== Sus scrofa MISP – Mitotic spindle positioning [F1S6R3] ==

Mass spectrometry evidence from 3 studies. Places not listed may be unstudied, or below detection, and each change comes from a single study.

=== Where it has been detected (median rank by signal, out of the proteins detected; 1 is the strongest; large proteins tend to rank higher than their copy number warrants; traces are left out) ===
- ileum: #600 of 3300 (1 study)
- cecum: #770 of 3500 (1 study)
- jejunum: #780 of 3500 (1 study)
- proximal colon: #800 of 3500 (1 study)
- distal colon: #870 of 3200 (1 study)
- duodenum: #950 of 3500 (1 study)
- stomach pylorus: #1700 of 3000 (1 study)
- pancreatic ductal organoids: #2900 of 8300 (1 study)
- anterior pituitary cells: #3200 of 6400 (1 study)